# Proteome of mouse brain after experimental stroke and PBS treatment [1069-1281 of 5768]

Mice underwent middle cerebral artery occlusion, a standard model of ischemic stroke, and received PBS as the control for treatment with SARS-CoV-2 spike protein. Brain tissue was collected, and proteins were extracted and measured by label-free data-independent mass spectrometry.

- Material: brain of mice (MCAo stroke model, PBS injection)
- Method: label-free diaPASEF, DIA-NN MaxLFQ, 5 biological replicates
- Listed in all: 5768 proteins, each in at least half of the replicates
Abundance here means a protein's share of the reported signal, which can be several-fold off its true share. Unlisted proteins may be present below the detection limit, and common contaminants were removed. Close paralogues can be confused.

Rank	Symbol	Share (%)
1069	Frrs1l	0.018
1070	Asap1	0.018
1071	Rars1	0.018
1072	Chmp1b2	0.018
1073	Fxyd6	0.018
1074	Shank2	0.018
1075	Nbea	0.018
1076	Rab3c	0.018
1077	Llgl1	0.018
1078	Gatd1	0.018
1079	Mrpl38	0.018
1080	Scn2b	0.018
1081	Osbp	0.018
1082	Rab35	0.018
1083	Cntn2	0.018
1084	Etfdh	0.018
1085	Gria1	0.018
1086	Arhgef2	0.018
1087	Mtx2	0.018
1088	Sms	0.018
1089	Cox7c	0.018
1090	Timm29	0.018
1091	Exog	0.018
1092	Slc38a3	0.018
1093	Rpl23a	0.018
1094	Ttyh3	0.018
1095	Tiprl	0.018
1096	Csde1	0.018
1097	Psmc5	0.018
1098	Gbe1	0.018
1099	Ndrg1	0.018
1100	Dcps	0.018
1101	Vars1	0.017
1102	Ctsd	0.017
1103	Psma7	0.017
1104	Glod4	0.017
1105	Numb	0.017
1106	Cops6	0.017
1107	Brinp2	0.017
1108	Asrgl1	0.017
1109	Safb	0.017
1110	Ndufb7	0.017
1111	Gars1	0.017
1112	Wdr13	0.017
1113	Strn3	0.017
1114	Cacna1e	0.017
1115	Hp1bp3	0.017
1116	Agfg2	0.017
1117	Ezr	0.017
1118	Kif1a	0.017
1119	Septin6	0.017
1120	Gnb2	0.017
1121	Tamm41	0.017
1122	Get3	0.017
1123	Rap2b	0.017
1124	Slirp	0.017
1125	Prpf8	0.017
1126	Hnrnpr	0.017
1127	Dbnl	0.017
1128	Ldah	0.017
1129	Aimp2	0.017
1130	Gucy1b1	0.017
1131	Mccc2	0.017
1132	Epb41l2	0.017
1133	Arl6ip5	0.017
1134	Chl1	0.017
1135	Akr1b10	0.017
1136	Nt5dc3	0.017
1137	Anxa11	0.017
1138	Plxna4	0.017
1139	Cntnap2	0.017
1140	Rps11	0.017
1141	Mtch1	0.017
1142	Galk1	0.017
1143	Rhoa	0.017
1144	Exoc5	0.017
1145	Slc16a7	0.017
1146	Prkca	0.017
1147	Rbsn	0.017
1148	Ehd1	0.017
1149	Extl2	0.017
1150	Hpcal1	0.017
1151	Lmnb1	0.017
1152	Rida	0.017
1153	Ssb	0.017
1154	Madd	0.017
1155	Hadh	0.017
1156	Ccar2	0.017
1157	Sgta	0.017
1158	Cpt1c	0.016
1159	Lta4h	0.016
1160	Trim3	0.016
1161	Agap2	0.016
1162	Cacna1a	0.016
1163	Sh3gl3	0.016
1164	Tpp1	0.016
1165	Adcy9	0.016
1166	Cpe	0.016
1167	Myo1d	0.016
1168	U2af2	0.016
1169	Cyb5a	0.016
1170	Smarcc1/Smarcc2	0.016
1171	Prepl	0.016
1172	Cpne4	0.016
1173	Klc2	0.016
1174	Slc12a2	0.016
1175	Brk1	0.016
1176	Macf1	0.016
1177	Ppp5c	0.016
1178	Ablim1	0.016
1179	Osbpl8	0.016
1180	Ranbp1	0.016
1181	Bcl2l13	0.016
1182	Rpl29	0.016
1183	Rpl21	0.016
1184	Nae1	0.016
1185	Ddost	0.016
1186	Grin1	0.016
1187	Rbbp9	0.016
1188	Asah1	0.016
1189	Usp7	0.016
1190	Stk32c	0.016
1191	Dusp3	0.016
1192	Tmx3	0.016
1193	Kalrn	0.016
1194	Khdrbs1	0.016
1195	Actr1b	0.016
1196	Exoc7	0.016
1197	Atp1b3	0.016
1198	Fahd2a	0.016
1199	Gabrg2	0.016
1200	Aprt	0.016
1201	Acaa1a	0.016
1202	Hadha	0.016
1203	Ncam2	0.016
1204	Hibadh	0.016
1205	Cul2	0.016
1206	FAM120A	0.016
1207	Lamp5	0.016
1208	Rps12	0.016
1209	Rps8	0.016
1210	Hnrnpc	0.016
1211	Nudc	0.016
1212	Gpr37l1	0.016
1213	Echs1	0.016
1214	Pak3	0.016
1215	Tprg1l	0.016
1216	Rack1	0.016
1217	Map4	0.016
1218	Ap3b2	0.016
1219	Ppib	0.016
1220	Ndrg4	0.016
1221	Nmt1	0.016
1222	Rgs7	0.016
1223	Agk	0.016
1224	Letmd1	0.016
1225	Slc25a27	0.016
1226	Dnaja4	0.016
1227	Ppp3cb	0.015
1228	Camkk2	0.015
1229	Luc7l2	0.015
1230	Khdrbs3	0.015
1231	Cops4	0.015
1232	Gsk3b	0.015
1233	Crkl	0.015
1234	Smchd1	0.015
1235	Atic	0.015
1236	Sec22b	0.015
1237	Nptxr	0.015
1238	Iars1	0.015
1239	Ppp2r5c	0.015
1240	Brinp1	0.015
1241	Gnl1	0.015
1242	Ppp1r7	0.015
1243	Msra	0.015
1244	Psmc4	0.015
1245	Acot1/Acot2	0.015
1246	Gspt2/Gspt1	0.015
1247	Srsf6	0.015
1248	Farsb	0.015
1249	Ptprd	0.015
1250	Gja1	0.015
1251	Pex5l	0.015
1252	Nrxn3	0.015
1253	Fech	0.015
1254	Sec13	0.015
1255	Gpr158	0.015
1256	Ppp1r1b	0.015
1257	Psmd8	0.015
1258	Syt2	0.015
1259	Ndufs5	0.015
1260	Cd34	0.015
1261	Gmpr	0.015
1262	Abhd16a	0.015
1263	Fam98b	0.015
1264	Arpc4	0.015
1265	Cracdl	0.015
1266	Uso1	0.015
1267	Gnai2	0.015
1268	Efr3b	0.015
1269	Gde1	0.015
1270	Anp32a	0.015
1271	Rpl13a	0.015
1272	Nisch	0.015
1273	Hsd17b4	0.015
1274	Capn2	0.015
1275	Lamb2	0.015
1276	Rab3gap2	0.015
1277	Vps26a	0.015
1278	Cat	0.015
1279	Rab9a	0.015
1280	Sdhc	0.015
1281	Nt5m	0.015